== PH domain-containing protein (PLEKHO2), Gallus gallus ==

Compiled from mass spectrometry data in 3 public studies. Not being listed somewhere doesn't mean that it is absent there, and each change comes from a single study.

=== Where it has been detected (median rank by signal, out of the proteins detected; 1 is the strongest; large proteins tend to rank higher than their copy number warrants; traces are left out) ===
  bursa of Fabricius (Gallus gallus with Reticuloendotheliosis virus) [no. 2200 of 5600 (1 study)]

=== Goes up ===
  chondrogenic micromass cultures from chicken embryonic limb bud chondroprogenitor cells; day 6 vs day 1 of chondrogenic culture: 2.3-fold (n=3)

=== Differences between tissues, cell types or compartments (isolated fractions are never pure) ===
  Gallus gallus embryo cells; migrasomes (collagen) vs cell body: 2.4-fold higher (n=3)